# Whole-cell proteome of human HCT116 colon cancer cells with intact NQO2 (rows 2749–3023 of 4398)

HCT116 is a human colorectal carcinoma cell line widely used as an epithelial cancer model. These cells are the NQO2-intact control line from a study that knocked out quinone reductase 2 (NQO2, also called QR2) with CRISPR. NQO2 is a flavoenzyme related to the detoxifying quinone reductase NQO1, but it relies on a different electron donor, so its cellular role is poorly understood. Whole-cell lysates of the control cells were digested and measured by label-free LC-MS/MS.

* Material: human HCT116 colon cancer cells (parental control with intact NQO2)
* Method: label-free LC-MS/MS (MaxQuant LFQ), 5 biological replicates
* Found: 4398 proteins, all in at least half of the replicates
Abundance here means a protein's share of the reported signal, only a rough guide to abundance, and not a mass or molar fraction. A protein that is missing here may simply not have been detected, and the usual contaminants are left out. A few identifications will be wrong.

| gene name | accession | amount (ppm) |
| --- | --- | --- |
| WIPI2 | Q9Y4P8 | 19 |
| ATG5 | Q9H1Y0 | 19 |
| APP | P05067 | 19 |
| SEC24D | O94855 | 19 |
| SCARB2 | Q14108 | 19 |
| HERC2 | O95714 | 19 |
| VTI1A | Q96AJ9 | 19 |
| HSPA12A | O43301 | 19 |
| ZFAND1 | Q8TCF1 | 19 |
| AGPAT5 | Q9NUQ2 | 19 |
| EXOC6B | Q9Y2D4 | 19 |
| OCIAD2 | Q56VL3 | 19 |
| FAHD2A/FAHD2B | Q96GK7 | 19 |
| TAF2 | Q6P1X5 | 19 |
| TFCP2 | Q12800 | 19 |
| SPINT2 | O43291 | 19 |
| RACGAP1 | Q9H0H5 | 19 |
| CDK5RAP1 | Q96SZ6 | 19 |
| RPTOR | Q8N122 | 18 |
| DHCR7 | Q9UBM7 | 18 |
| CAMK2G | Q13555 | 18 |
| MAP1S | Q66K74 | 18 |
| SCAF4 | O95104 | 18 |
| PPT1 | P50897 | 18 |
| NOA1 | Q8NC60 | 18 |
| OCLN | Q16625 | 18 |
| CPSF4 | O95639 | 18 |
| SORL1 | Q92673 | 18 |
| CNOT3 | O75175 | 18 |
| NELFB | Q8WX92 | 18 |
| PTGR2 | Q8N8N7 | 18 |
| SLC27A4 | Q6P1M0 | 18 |
| VPS28 | Q9UK41 | 18 |
| MIX23 | Q4VC31 | 18 |
| PRIM2 | P49643 | 18 |
| CRIP2 | P52943 | 18 |
| DBT | P11182 | 18 |
| ADA | P00813 | 18 |
| UBE2G1 | P62253 | 18 |
| PABIR2 | Q7Z309 | 18 |
| THOC3 | Q96J01 | 18 |
| RMDN3 | Q96TC7 | 18 |
| ATL2 | Q8NHH9 | 18 |
| GOLGA5 | Q8TBA6 | 18 |
| NDUFS5 | O43920 | 18 |
| PRCP | P42785 | 18 |
| MYCBP | Q99417 | 18 |
| UBE4B | O95155 | 18 |
| ERC1 | Q8IUD2 | 18 |
| ANKRD40 | Q6AI12 | 18 |
| ANKHD1 | Q8IWZ3 | 18 |
| MRPL53 | Q96EL3 | 18 |
| DPP7 | Q9UHL4 | 18 |
| CDC27 | P30260 | 18 |
| SPAG5 | Q96R06 | 18 |
| ISY1 | Q9ULR0 | 18 |
| STIM1 | Q13586 | 18 |
| NT5DC3 | Q86UY8 | 18 |
| RAP2B | P61225 | 18 |
| DSCC1 | Q9BVC3 | 18 |
| ATP6V1D | Q9Y5K8 | 18 |
| IMP3 | Q9NV31 | 18 |
| KCMF1 | Q9P0J7 | 18 |
| MCAT | Q8IVS2 | 18 |
| ELMO3 | Q96BJ8 | 18 |
| CERT1 | Q9Y5P4 | 18 |
| PBRM1 | Q86U86 | 18 |
| GET4 | Q7L5D6 | 18 |
| DPCD | Q9BVM2 | 18 |
| ERCC6L | Q2NKX8 | 18 |
| RAPH1 | Q70E73 | 17 |
| DRG2 | P55039 | 17 |
| BCAT2 | O15382 | 17 |
| CHLSN | Q9BRJ6 | 17 |
| PINX1 | Q96BK5 | 17 |
| RING1 | Q06587 | 17 |
| LIMD1 | Q9UGP4 | 17 |
| MRPL30 | Q8TCC3 | 17 |
| TRMT5 | Q32P41 | 17 |
| STX12 | Q86Y82 | 17 |
| CTU2 | Q2VPK5 | 17 |
| SUGP1 | Q8IWZ8 | 17 |
| TIMMDC1 | Q9NPL8 | 17 |
| SORBS3 | O60504 | 17 |
| ZFP91 | Q96JP5 | 17 |
| SCAMP3 | O14828 | 17 |
| PLPP2 | O43688 | 17 |
| TMED5 | Q9Y3A6 | 17 |
| DDX41 | Q9UJV9 | 17 |
| NHERF2 | Q15599 | 17 |
| NUDCD3 | Q8IVD9 | 17 |
| BAZ2A | Q9UIF9 | 17 |
| OXA1L | Q15070 | 17 |
| NDUFB8 | O95169 | 17 |
| CC2D1A | Q6P1N0 | 17 |
| TOE1 | Q96GM8 | 17 |
| TST | Q16762 | 17 |
| DDAH1 | O94760 | 17 |
| ACADS | P16219 | 17 |
| MTIF2 | P46199 | 17 |
| IFITM3 | Q01628 | 17 |
| APOOL | Q6UXV4 | 17 |
| SCPEP1 | Q9HB40 | 17 |
| DST | Q03001 | 17 |
| CHAF1B | Q13112 | 17 |
| CETN2 | P41208 | 17 |
| AP1S1 | P61966 | 17 |
| RFX1 | P22670 | 17 |
| MAIP1 | Q8WWC4 | 17 |
| SCO2 | O43819 | 17 |
| C11orf68 | Q9H3H3 | 17 |
| WASHC2C | Q9Y4E1 | 17 |
| HGH1 | Q9BTY7 | 17 |
| SELENOO | Q9BVL4 | 17 |
| UPF2 | Q9HAU5 | 17 |
| GADD45GIP1 | Q8TAE8 | 17 |
| RETREG3 | Q86VR2 | 17 |
| RSRC2 | Q7L4I2 | 17 |
| TRAM1 | Q15629 | 17 |
| NACC1 | Q96RE7 | 16 |
| ASPSCR1 | Q9BZE9 | 16 |
| RPUSD2 | Q8IZ73 | 16 |
| FKBP9 | O95302 | 16 |
| SCAF8 | Q9UPN6 | 16 |
| RAB5A | P20339 | 16 |
| ZCCHC8 | Q6NZY4 | 16 |
| MED1 | Q15648 | 16 |
| AVL9 | Q8NBF6 | 16 |
| POLR1B | Q9H9Y6 | 16 |
| COX7A2 | P14406 | 16 |
| BABAM1 | Q9NWV8 | 16 |
| UBXN7 | O94888 | 16 |
| UBXN6 | Q9BZV1 | 16 |
| STK4 | Q13043 | 16 |
| MAGT1 | Q9H0U3 | 16 |
| BCS1L | Q9Y276 | 16 |
| STXBP1 | P61764 | 16 |
| ALDH4A1 | P30038 | 16 |
| WDR70 | Q9NW82 | 16 |
| MT-ND5 | P03915 | 16 |
| TBC1D5 | Q92609 | 16 |
| TPD52L1 | Q16890 | 16 |
| EIF4EBP2 | Q13542 | 16 |
| PLK1 | P53350 | 16 |
| NQO2 | P16083 | 16 |
| PDCD2 | Q16342 | 16 |
| PFKFB4 | Q16877 | 16 |
| STRN | O43815 | 16 |
| RABEP1 | Q15276 | 16 |
| NR2C2AP | Q86WQ0 | 16 |
| PLEK2 | Q9NYT0 | 16 |
| PRKAG1 | P54619 | 16 |
| CLASP2 | O75122 | 16 |
| BAG5 | Q9UL15 | 16 |
| KIAA2013 | Q8IYS2 | 16 |
| DCTD | P32321 | 16 |
| INTS9 | Q9NV88 | 16 |
| DDX50 | Q9BQ39 | 16 |
| TRIO | O75962 | 16 |
| ACAP2 | Q15057 | 16 |
| GCAT | O75600 | 16 |
| PSME4 | Q14997 | 16 |
| FOXK2 | Q01167 | 16 |
| TBC1D9B | Q66K14 | 16 |
| EFL1 | Q7Z2Z2 | 16 |
| GINS3 | Q9BRX5 | 16 |
| BIN3 | Q9NQY0 | 16 |
| CLYBL | Q8N0X4 | 16 |
| RAP1B/RAP1BL | P61224 | 16 |
| LAMC1 | P11047 | 16 |
| ERGIC3 | Q9Y282 | 16 |
| GGA3 | Q9NZ52 | 16 |
| NUDT19 | A8MXV4 | 16 |
| CUTC | Q9NTM9 | 16 |
| APIP | Q96GX9 | 16 |
| YY1 | P25490 | 16 |
| QSOX2 | Q6ZRP7 | 16 |
| PRKCD | Q05655 | 16 |
| ATRX | P46100 | 16 |
| EED | O75530 | 16 |
| COG1 | Q8WTW3 | 16 |
| COA6 | Q5JTJ3 | 16 |
| EHHADH | Q08426 | 16 |
| SUZ12 | Q15022 | 16 |
| MYO18A | Q92614 | 16 |
| UBE2C | O00762 | 16 |
| TEX10 | Q9NXF1 | 16 |
| GAMT | Q14353 | 16 |
| NFXL1 | Q6ZNB6 | 16 |
| FOXRED1 | Q96CU9 | 16 |
| TOM1 | O60784 | 16 |
| EXOC5 | O00471 | 16 |
| NCBP3 | Q53F19 | 15 |
| PVR | P15151 | 15 |
| SHOC2 | Q9UQ13 | 15 |
| IPO8 | O15397 | 15 |
| PCCB | P05166 | 15 |
| CHEK1 | O14757 | 15 |
| IL1RL1 | Q01638 | 15 |
| ATP6V0A1 | Q93050 | 15 |
| MRPL21 | Q7Z2W9 | 15 |
| NECAP2 | Q9NVZ3 | 15 |
| URB1 | O60287 | 15 |
| DVL2 | O14641 | 15 |
| QTRT1 | Q9BXR0 | 15 |
| RAB25 | P57735 | 15 |
| MBD2 | Q9UBB5 | 15 |
| INTS6 | Q9UL03 | 15 |
| LSM12 | Q3MHD2 | 15 |
| NECTIN2 | Q92692 | 15 |
| CASP8 | Q14790 | 15 |
| COPS9 | Q8WXC6 | 15 |
| PURB | Q96QR8 | 15 |
| FAF1 | Q9UNN5 | 15 |
| RHOT2 | Q8IXI1 | 15 |
| C9orf78 | Q9NZ63 | 15 |
| AASDHPPT | Q9NRN7 | 15 |
| WDR11 | Q9BZH6 | 15 |
| STAMBP | O95630 | 15 |
| P4HA2 | O15460 | 15 |
| RBM42 | Q9BTD8 | 15 |
| BRAT1 | Q6PJG6 | 15 |
| BICD2 | Q8TD16 | 15 |
| ATP13A1 | Q9HD20 | 15 |
| GON7 | Q9BXV9 | 15 |
| ALKBH5 | Q6P6C2 | 15 |
| ACYP1 | P07311 | 15 |
| RAB5B | P61020 | 15 |
| NDUFA2 | O43678 | 15 |
| UNC93B1 | Q9H1C4 | 15 |
| GTF2E2 | P29084 | 15 |
| SCAMP4 | Q969E2 | 15 |
| KCTD5 | Q9NXV2 | 15 |
| TIMM8A | O60220 | 15 |
| MRPS17 | Q9Y2R5 | 15 |
| ATAD3B | Q5T9A4 | 15 |
| LHPP | Q9H008 | 15 |
| NOL7 | Q9UMY1 | 15 |
| DNAAF10 | Q96MX6 | 15 |
| GNL3L | Q9NVN8 | 15 |
| CCDC59 | Q9P031 | 15 |
| MFF | Q9GZY8 | 15 |
| RNF213 | Q63HN8 | 15 |
| LNPEP | Q9UIQ6 | 15 |
| SRGAP2 | O75044 | 15 |
| LPCAT1 | Q8NF37 | 15 |
| PRPF39 | Q86UA1 | 14 |
| ADPRS | Q9NX46 | 14 |
| RTF2 | Q9BY42 | 14 |
| RIDA | P52758 | 14 |
| RPE | Q96AT9 | 14 |
| KGD4 | P82909 | 14 |
| CORO7/PAM16 | P57737 | 14 |
| YTHDF1 | Q9BYJ9 | 14 |
| RNF2 | Q99496 | 14 |
| PRKAB1 | Q9Y478 | 14 |
| GTF3C5 | Q9Y5Q8 | 14 |
| FHOD1 | Q9Y613 | 14 |
| SOAT1 | P35610 | 14 |
| TMX2 | Q9Y320 | 14 |
| SEC24A | O95486 | 14 |
| ALDH6A1 | Q02252 | 14 |
| DCAF8 | Q5TAQ9 | 14 |
| INTS1 | Q8N201 | 14 |
| GTF3C3 | Q9Y5Q9 | 14 |
| TATDN1 | Q6P1N9 | 14 |
| NDUFA6 | P56556 | 14 |
| TBC1D24 | Q9ULP9 | 14 |
| RPS6KB1 | P23443 | 14 |
| LSM1 | O15116 | 14 |
| EPN2 | O95208 | 14 |
| BCL10 | O95999 | 14 |
| SNX27 | Q96L92 | 14 |
| WDR26 | Q9H7D7 | 14 |
| CDK7 | P50613 | 14 |